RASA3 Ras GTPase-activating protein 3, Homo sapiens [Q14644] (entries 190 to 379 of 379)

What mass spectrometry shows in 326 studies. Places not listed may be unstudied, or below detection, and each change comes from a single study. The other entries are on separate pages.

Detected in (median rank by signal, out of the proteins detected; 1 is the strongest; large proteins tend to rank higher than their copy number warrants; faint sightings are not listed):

NCI-H660 cells: no. 4900 of 9500 (1 study)
PSN1 cells: no. 4800 of 8900 (1 study)
interventricular septum: no. 3800 of 5400 (1 study)
HFF-1 cells: no. 3700 of 5400 (3 studies, 2000 to 4000)
urothelial cells (Homo sapiens with BK polyomavirus): no. 4400 of 7500 (1 study)
SD-1 cells: no. 3900 of 5700 (1 study)
urothelial cells: no. 4400 of 7500 (1 study)
iPSC-derived myoblasts: no. 3900 of 5700 (1 study)
midbrain organoids: no. 4100 of 6300 (1 study)
colorectal tumor: no. 5100 of 10000 (1 study)
placenta barrier model: no. 4300 of 7000 (1 study)
HUVEC-CS cells: no. 4000 of 5900 (1 study)
2-cell embryo: no. 4100 of 6100 (1 study)
MelJuSo cells: no. 4300 of 6700 (1 study)
HPAC cells: no. 4100 of 6100 (1 study)
Hs 578T cells: no. 4000 of 5800 (1 study)
OPM-2 cells: no. 4800 of 8100 (1 study)
metastatic pancreatic ductal adenocarcinoma tumor: no. 4400 of 7000 (1 study)
pericytes: no. 4300 of 6500 (1 study)
MDA-MB-468 cells: no. 4800 of 8200 (2 studies, 3500 to 6200)
MV4-11 cells: no. 4500 of 7000 (4 studies, 3400 to 4800)
MEG-01 cells: no. 4600 of 7300 (2 studies, 4300 to 4900)
KG-1 cells: no. 4200 of 6000 (1 study)
LP-1 cells: no. 4900 of 8100 (1 study)
MD55A3 cells: no. 4800 of 7700 (1 study)
iPSC-derived dopaminergic neurons: no. 5200 of 8800 (1 study)
SaOS-2 cells: no. 4700 of 7000 (1 study)
induced pluripotent stem cells: no. 4900 of 7700 (8 studies, middle half 4400 to 5100)
SK-N-BE(2) cells: no. 4900 of 7600 (1 study)
pericytes (Homo sapiens with Human immunodeficiency virus 1 with Severe acute respiratory syndrome coronavirus 2): no. 4500 of 6500 (1 study)
lung: no. 5700 of 9800 (2 studies, 5600 to 5700)
articular chondrocytes: no. 4900 of 7200 (1 study)
PC-3 cells: no. 5300 of 8300 (2 studies, 5000 to 5500)
DAOY cells: no. 4800 of 7000 (1 study)
OCI-Ly1 cells: no. 5200 of 7900 (1 study)
U2OS cells: no. 5200 of 8000 (3 studies, 4800 to 6500)
HEK293 cells: no. 5900 of 10000 (2 studies, 5400 to 6300)
BLM cells: no. 5200 of 7700 (1 study)
MEL202 R625G-DEG cells: no. 5200 of 7900 (1 study)
medulloblastoma: no. 5400 of 8200 (1 study)
medulloblastoma tumor: no. 5500 of 8300 (1 study)
cultured cancer cells: no. 5600 of 8300 (1 study)
mobilized peripheral blood CD34+ cells: no. 5700 of 8300 (1 study)
HEK293T cells: no. 6200 of 9100 (2 studies, 5900 to 6600)
head and neck squamous cell carcinoma tumor: no. 6300 of 9200 (1 study)
Merkel cell carcinoma xenograft tumor (Homo sapiens with Mus musculus): no. 6900 of 11000 (1 study)

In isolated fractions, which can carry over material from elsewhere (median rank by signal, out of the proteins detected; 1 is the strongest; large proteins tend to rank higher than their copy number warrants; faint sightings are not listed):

platelets, extracellular vesicles: no. 120 of 810 (1 study)
plasma cells, cell surface: no. 300 of 3500 (1 study)
blood plasma, depleted of abundant proteins: no. 310 of 2900 (2 studies, 190 to 430)
trophectoderm stem cells, extracellular vesicles: no. 300 of 2300 (1 study)
platelets, secretome: no. 330 of 1900 (1 study)
PLB-985 cells, extracellular vesicles: no. 310 of 1500 (1 study)
blood plasma, extracellular vesicles: no. 450 of 2500 (3 studies, 200 to 530)
PLB-985 cells, extracellular vesicles (Homo sapiens with Aspergillus fumigatus): no. 360 of 1500 (1 study)
cardiac progenitor cells, extracellular vesicles: no. 370 of 1300 (1 study)
fibroblasts, organelles: no. 960 of 6700 (1 study)
fibroblasts, organelles (Homo sapiens with Murine respirovirus): no. 1000 of 6700 (1 study)
PANC-1 cells, extracellular vesicles: no. 630 of 2500 (1 study)
MDA-MB-231 cells, extracellular vesicles: no. 600 of 2000 (1 study)
Jurkat cells, extracellular vesicles: no. 1000 of 4600 (1 study)
iPSC-derived astrocytes, extracellular vesicles: no. 1100 of 3600 (1 study)
fibroblasts, nucleus: no. 1700 of 6600 (1 study)
fibroblasts, nucleus (Homo sapiens with Murine respirovirus): no. 1800 of 6600 (1 study)

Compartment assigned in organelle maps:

plasma membrane: fibroblasts, U2OS cells, liver, HEK293 cells, SGBS adipocytes, iNeurons
nucleus (UniProt gives cell membrane): NCI-H2009 cells, NCI-H727 cells

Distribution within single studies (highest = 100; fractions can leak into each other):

pleura cancer cell lines 100, thyroid cancer cells 77, kidney cancer cell lines 55, central nervous system cancer cell lines 54, down to prostate cancer cell lines 13
BT-549 cells 100, SK-BR-3 cells 92, HCC1937 cells 52, HCC70 cells 45, down to HCC1187 cells 33
MDA-MB-157 cells 100, HCC1143 cells 28, HCC38 cells 24, SUM149PT cells 24, down to BT-20 cells 16
BT-549 cells 100, MDA-MB-231 cells 83, HCC1937 cells 45, HCC1599 cells 33, down to MDA-MB-453 cells 21
foreskin fibroblasts 100, induced pluripotent stem cells 35, embryoid bodies 30
HT-29 cells 100, RKO cells 76, induced pluripotent stem cells 55
foreskin fibroblasts 100, embryonic stem cells 44, embryoid bodies 44
foreskin fibroblasts 100, embryonic stem cells 53, embryoid bodies 37
PL-21 cells 100, MM1 cells 78, MM6 cells 72, Mono-Mac-6 cells 68, down to KG-1a cells 5
Jurkat cells 100, HEK293T cells 20, SK-N-AS cells 9
RPE1 cells 100, HCT116 cells 29, U2OS cells 26, HEK293T cells 15
SNU-387 cells 100, SNU-182 cells 69, HLF cells 52, PH5CH hepatocytes 44, down to HuH-1 cells 5
LPS141 cells 100, SK-MEL-147 cells 80, Jurkat cells 39, K562 cells 38, down to MCF7 cells 5
PANC-1 cells 100, SW1990 cells 39, HPAC cells 24, MIA PaCa-2 cells 8, down to Panc 10.05 cells 2
SNU-387 cells 100, SNU-182 cells 69, HLF cells 52, PH5CH-LTm cells 48, down to HuH-1 cells 6
NOMO-1 cells 100, MOLM-16 cells 38, K562 cells 25

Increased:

BRAF-inhibitor-resistant human A375R melanoma cells selected with PLX4032; CR-1-31-B (10 nM, 36 h) vs DMSO: 1.7-fold (n=4)
human A673 Ewing sarcoma cells with doxycycline-inducible EWSR1-FLI1 shRNA; doxycycline-induced EWSR1-FLI1 knockdown vs untreated: 1.9-fold (n=3)
human ASC/TERT1 adipose-derived mesenchymal stem cells carrying an empty vector; osteogenic induction for 14 days vs growth medium (day 0), mock control cells: 1.6-fold (n=3)
cultured human bone marrow mesenchymal stem cells; ischemia vs 20% oxygen: 1.9-fold (n=3)
human cerebral organoids derived from stem cells; day 25 vs day 0 of differentiation: 1.5-fold (n=4)
human cerebral organoids derived from stem cells; day 43 vs day 0 of differentiation: 1.5-fold (n=4)
human HFFF-TERT fibroblasts; MG132 (from 2 h after infection) vs no MG132, in vaccinia virus infection at 12 h: 1.3-fold (n=3)
human HMC3 microglial cells; narciclasine (24 h) vs DMSO: 1.6-fold (n=3)
human hiPSC-derived Ngn2-induced neurons vs human hiPSCs; Ngn2-induced neurons (18 days) vs hiPSCs: 5.9-fold (n=2)
human iPSC-derived cells carrying doxycycline-inducible NGN2, cultured feeder-free; day 7 of neuronal induction vs undifferentiated iPSCs: 2.1-fold (n=3)
human iPSC-derived cells carrying doxycycline-inducible NGN2, cultured feeder-free; day 14 of neuronal induction vs undifferentiated iPSCs: 2.4-fold (n=3)
human iPSC-derived endothelial cells vs human induced pluripotent stem cells; iPSC-derived endothelial cells (day 21) vs undifferentiated iPSCs: 2.6-fold (n=3)
human JMSU1 bladder cancer cells; erdafitinib-resistant vs parental: 1.6-fold (n=3)
human MCF10A cells; TGF-β1 (10 days) vs untreated: 1.6-fold (n=2)
human MDA-MB-231 triple-negative breast cancer cells; cisplatin-resistant vs cisplatin-sensitive: 1.6-fold (n=3)
human MDA-MB-231 triple-negative breast cancer cells; cisplatin-resistant vs cisplatin-sensitive: 1.5-fold (n=3)
human MM.1S multiple myeloma cells; YKL-06-102 (24 h) vs DMSO: 1.3-fold (n=2)
human RD-ES Ewing sarcoma cells with doxycycline-inducible EWSR1-FLI1 shRNA; doxycycline-induced EWSR1-FLI1 knockdown vs untreated: 2.3-fold (n=3)
human induced pluripotent stem cell-derived retinal pigment epithelium monolayers; 12 h after enzymatic dissociation vs undissociated monolayer: 1.5-fold (n=3)
human induced pluripotent stem cell-derived retinal pigment epithelium monolayers; 48 h after enzymatic dissociation vs undissociated monolayer: 1.4-fold (n=3)
human SW620 colorectal adenocarcinoma cells vs human SW480 colorectal adenocarcinoma cells; SW620 vs SW480 cells: 2-fold (n=3)
human TC-32 Ewing sarcoma cells with doxycycline-inducible EWSR1-FLI1 shRNA; doxycycline-induced EWSR1-FLI1 knockdown vs untreated: 3.4-fold (n=3)
tissue-engineered human veins; reconditioning with whole blood vs decellularized: 1.5-fold (n=15)

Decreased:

human A1847 ovarian cancer cells; thalidomide-degrader-resistant vs parental: 1.9-fold (n=4)
primary human brain astrocytes cultured from healthy cortical tissue; SARS-CoV-2 infection vs mock: 1.4-fold (n=3)
primary human brain astrocytes cultured from healthy cortical tissue; HIV-1 and SARS-CoV-2 co-infection vs mock: 1.4-fold (n=3)
primary B cells isolated from human peripheral blood and cultured; EBV infection (2 days) vs uninfected: 2.5-fold (n=3)
primary B cells isolated from human peripheral blood and cultured; EBV infection (4 days) vs uninfected: 3-fold (n=3)
primary B cells isolated from human peripheral blood and cultured; EBV infection (7 days) vs uninfected: 3.4-fold (n=3)
primary B cells isolated from human peripheral blood and cultured; EBV infection (14 days) vs uninfected: 4.7-fold (n=3)
primary B cells isolated from human peripheral blood and cultured; EBV infection (28 days) vs uninfected: 3.9-fold (n=3)
large extracellular vesicles isolated from blood plasma of healthy adults; 7 days storage vs immediate processing, citrate tube: 5.4-fold (n=3)
embryoid bodies differentiated from human HS980 embryonic stem cells vs human HS980 embryonic stem cells; embryoid body differentiation vs undifferentiated stem cells: 1.5-fold (n=3)
human GSC456 glioblastoma stem cells; YRDC knockdown vs control knockdown, both in high threonine medium: 1.4-fold (n=4)
human embryonic stem cell-derived skeletal muscle myotubes (GENEA016 line) differentiated in culture; testosterone, follistatin and myokine cocktail combined vs untreated: 2-fold (n=3)
human embryonic stem cell-derived skeletal muscle myotubes (GENEA016 line) differentiated in culture; follistatin vs untreated: 2-fold (n=3)
human HFF-1 foreskin fibroblasts; HCMV infection (72 h) vs mock, in ZAP knockout cells: 1.7-fold (n=4)
human HT-1080 cells; PSTK knockout vs wild type, both treated with BSO: 1.8-fold (n=5)
proliferative early-passage human IMR90 lung fibroblasts; Inflachromene (5 days) vs untreated: 1.6-fold (n=3)
proliferative early-passage human IMR90 lung fibroblasts; DMAG-17 (3 days) vs untreated: 1.8-fold (n=3)
induced hepatocytes differentiated from human iPSCs in culture vs human induced pluripotent stem cells; induced hepatocytes vs iPSCs, both control: quantified only in iPSC control (n=5)
H9 human embryonic stem cells differentiating into induced neurons by NGN2 induction; day 2 vs day 0 of neuronal differentiation: 1.3-fold (n=2)
H9 human embryonic stem cells differentiating into induced neurons by NGN2 induction; day 4 vs day 0 of neuronal differentiation: 1.5-fold (n=2)
H9 human embryonic stem cells differentiating into induced neurons by NGN2 induction; day 6 vs day 0 of neuronal differentiation: 1.3-fold (n=2)
human induced pluripotent stem cells 201B7 vs human dermal fibroblasts HDF1388 in culture; iPSC 201B7 vs parental dermal fibroblasts: 2.6-fold (n=3)
small extracellular vesicles from the supernatant of human iPSC-derived astrocytes; JC polyomavirus infection (day 28) vs mock infection: 1.9-fold (n=4)
human KGN granulosa tumor cells; 50 µM forskolin (24 h) vs ethanol solvent control: 1.7-fold (n=3)
immortalized human KM155C25 skeletal muscle satellite cells; differentiation day 2 (48 h) vs proliferating myoblasts (day -1): 1.4-fold (n=3)
immortalized human KM155C25 skeletal muscle satellite cells; differentiation day 3 (72 h) vs proliferating myoblasts (day -1): 1.3-fold (n=3)
human MDA-MB-231 triple-negative breast cancer cells; radioresistant vs parental (radiosensitive): 4.3-fold (n=3)
human MOLM-13 acute myeloid leukemia cells; 0.5 µM azacytidine vs untreated: 1.9-fold (n=4)
extracellular vesicles secreted by human MOLM-14 acute myeloid leukemia cells; 100 nM crenolanib vs DMSO control: 1.9-fold (n=3)
extracellular vesicles secreted by human MOLM-14 acute myeloid leukemia cells; 10 nM crenolanib plus 50 nM HPI-1 vs DMSO control: 1.6-fold (n=3)
in vitro polarized macrophages derived from blood monocytes of healthy donors; M1 polarization (LPS + IFN-gamma) vs M2 polarization (IL-4 + IL-13): quantified only in M2 macrophages (n=3)
human PaTu-8902 pancreatic cancer cells; 5 uM brequinar (24 h) vs DMSO: 1.4-fold (n=3)
human PaTu-8902 pancreatic cancer cells; 500 nM brequinar (7 days) vs DMSO: 1.6-fold (n=3)
human PaTu-8902 pancreatic cancer cells; 5 uM brequinar (7 days) vs DMSO: 2.4-fold (n=3)
human PaTu-8988T pancreatic cancer cells; 5 uM brequinar (24 h) vs DMSO: 1.5-fold (n=3)
in vitro differentiated human SGBS adipocytes; rosiglitazone vs DMSO (8 days): 1.7-fold (n=3)
in vitro differentiated human SGBS adipocytes; 10 µM TBBPS vs DMSO (8 days): 1.6-fold (n=4)
human SH-SY5Y neuroblastoma cells; differentiation for 10 days vs undifferentiated, wild type: 2.5-fold (n=3)
human SUM159 breast cancer cells; MZ1-resistant vs parental: 4-fold (n=4)
human SW620 colorectal cancer cells; oxaliplatin vs untreated, both with OGT knockdown: quantified only in siOGT (n=3)
in vitro stimulated primary human T cells; chronic vs acute stimulation at day 6: 3.5-fold (n=3)
in vitro stimulated primary human T cells; chronic vs acute stimulation at day 8: 8.3-fold (n=3)

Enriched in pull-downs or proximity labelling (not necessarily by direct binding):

streptavidin pull-downs from human 16HBE bronchial epithelial cells; CAR-BirA BioID vs control construct: 5.2-fold (n=4)
streptavidin pull-downs from human Flp-In T-REx HEK293 cells expressing BirA* fusion proteins, treated with tetracycline and biotin; EPHB6-BirA*-FLAG pull-down vs YFP-BirA*-FLAG control: 11-fold (n=3)
streptavidin pull-downs of miniTurbo proximity labelling in human Flp-In T-REx 293 cells; LYN-miniTurbo pull-down vs GFP-miniTurbo, both DMSO: 7.8-fold (n=3)
streptavidin pull-downs from human HEK293 T-REx cells expressing BirA*-FLAG fusions, induced with tetracycline and treated with biotin; EPHA2-BirA*-FLAG BioID vs YFP-BirA*-FLAG control: 10-fold (n=3)
BioID streptavidin pull-downs from human melanoma cells; MCAM-BirA*-HA pull-down vs Lyn11-BirA*-HA pull-down: 2.2-fold (n=3)

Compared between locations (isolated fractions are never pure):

Homo sapiens CD4+ T cells; nucleus vs cytosol, resting cells: 1.8-fold higher (n=3)
Homo sapiens; cultured fibroblasts vs cultured keratinocytes: quantified only in fibroblasts (n=5)
Homo sapiens; fibroblasts vs iPSCs: 2.9-fold higher (n=3)
Homo sapiens; foreskin fibroblasts vs H9 embryonic stem cells: 2.3-fold higher (n=3)
Homo sapiens; foreskin fibroblasts vs HS980 embryonic stem cells: 1.9-fold higher (n=3)
Homo sapiens foreskin fibroblasts; nuclear vs cytoplasmic fraction, mock-infected: 2-fold higher (n=3)
Homo sapiens; immortalized HCMEC/D3 cells vs primary HBMVEC: 1.9-fold lower (n=3)
Homo sapiens; hepatic stellate cells vs hepatocytes: quantified only in Stellate cells (n=3)
Homo sapiens; HepG2 cells vs PH5CH hepatocytes: 4-fold lower (n=3)
Homo sapiens; HT-29 cells vs iPSCs: 1.8-fold higher (n=3)
Homo sapiens; HUVECs vs iPSCs: 2.2-fold higher (n=3)
extracellular vesicles from conditioned medium of human Jurkat cells; 30,000 g pellet vs 10,000 g pellet: 2-fold higher (n=3)
extracellular vesicles from conditioned medium of human Jurkat cells; 100,000 g pellet vs 10,000 g pellet: 3-fold higher (n=3)
human neural stem cells; nucleus vs whole cell input: 1.8-fold higher (n=4)
human neural stem cells; nucleus vs cytosol: 1.9-fold higher (n=4)
Homo sapiens; RKO cells vs iPSCs: 1.4-fold higher (n=3)
Homo sapiens trophectoderm stem cells; extracellular vesicles vs whole cell lysate: 65-fold higher (n=6)

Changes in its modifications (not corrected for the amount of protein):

S207 phosphorylation (Q14644): human cardiac myocytes (HCM) in culture; 10% serum (10 min) vs untreated: 1.8-fold higher (n=4)
S274 phosphorylation (Q14644): washed blood platelets from healthy adult volunteers; CRP-XL (10 µg/ml, 5 min) vs resting: 1.5-fold higher (n=5)
S282 phosphorylation (Q14644): human retinal pigment epithelial cells; USP7 inhibitor (2 h) vs untreated: 3.9-fold higher (n=3)
S282 phosphorylation (Q14644): human retinal pigment epithelial cells; USP7 inhibitor (4 h) vs untreated: 4.9-fold higher (n=2)
S530 phosphorylation (Q14644): washed blood platelets from healthy adult volunteers; CRP-XL (10 µg/ml, 5 min) vs resting: 3-fold higher (n=5)
S809 phosphorylation (Q14644): washed blood platelets from healthy adult volunteers; CRP-XL (10 µg/ml, 5 min) vs resting: 3.1-fold higher (n=5)
S809 phosphorylation (Q14644): human cardiac myocytes (HCM) in culture; 10% serum (10 min) vs untreated: 1.9-fold higher (n=4)
S809 phosphorylation (Q14644): human OVCAR-8 ovarian cancer cells; brigatinib (2.5 µM, 24 h) vs untreated: 1.7-fold lower (n=3)
S809 phosphorylation (Q14644): differentiated human SGBS adipocytes at day 12 vs human SGBS preadipocytes; differentiated adipocytes (solvent) vs preadipocytes: 4.1-fold higher (n=4)
S818 phosphorylation (Q14644): human OVCAR5 ovarian cancer cells; cisplatin for 24 h vs untreated, V5-CT45 cells: quantified only in CT45 untreated (n=4)
S827 phosphorylation (Q14644): human foreskin fibroblast HFF-1 cells; monkeypox virus infection (12 h) vs mock: 1.8-fold higher (n=5)
S827 phosphorylation (Q14644): human OVCAR5 ovarian cancer cells; cisplatin for 24 h vs untreated, V5-CT45 cells: quantified only in CT45 untreated (n=4)
S833 phosphorylation (Q14644): human RPE1 epithelial cells; DYRK1B-SFB overexpression (doxycycline, 36 h) vs DYRK1B control line: 1.5-fold lower (n=2)
S833 phosphorylation (Q14644): human skin-derived mast cells cultured from skin; SCF (30 min) vs untreated: 2.4-fold higher (n=3)
S833 phosphorylation (Q14644): human skin-derived mast cells cultured from foreskin tissue; SCF (30 min) vs untreated: 2.4-fold higher (n=3)
S90 phosphorylation (Q14644): human retinal pigment epithelial cells; USP7 inhibitor (2 h) vs untreated: 4.4-fold higher (n=3)
S90 phosphorylation (Q14644): human retinal pigment epithelial cells; USP7 inhibitor (4 h) vs untreated: 6-fold higher (n=2)
S90 phosphorylation (Q14644): human retinal pigment epithelial cells; okadaic acid vs untreated: 1.5-fold higher (n=3)
S90 phosphorylation (Q14644): CMAS knockout THP-1 macrophages stimulated with LPS; soluble Siglec-9 glycopolypeptide vs vehicle, both with LPS for 5 min: 1.6-fold lower (n=3)
S90 phosphorylation (Q14644): CMAS knockout THP-1 macrophages stimulated with LPS; lipid-tethered Siglec-9 glycopolypeptide vs vehicle, both with LPS for 5 min: 1.5-fold lower (n=3)
T829 phosphorylation (Q14644): human retinal pigment epithelial cells; USP7 inhibitor (4 h) vs untreated: 1.4-fold higher (n=2)
Y807 phosphorylation (Q14644): washed blood platelets from healthy adult volunteers; CRP-XL (10 µg/ml, 5 min) vs resting: 2.6-fold higher (n=5)